Histone deacetylase 1 (HDAC1), Equus caballus

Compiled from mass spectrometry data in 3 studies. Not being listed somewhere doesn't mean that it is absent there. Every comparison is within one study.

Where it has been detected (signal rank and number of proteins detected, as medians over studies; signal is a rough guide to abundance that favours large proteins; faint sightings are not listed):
* right atrium — no. 1200 of 3000 (1 study)
* left atrium — no. 1300 of 3100 (1 study)
* left ventricle — no. 1200 of 2700 (1 study)
* myofibroblasts — no. 1500 of 3200 (1 study)
* superficial digital flexor tendon — no. 2000 of 4600 (1 study)
* deep digital flexor tendon — no. 1900 of 3900 (1 study)
* common digital extensor tendon — no. 2100 of 3800 (1 study)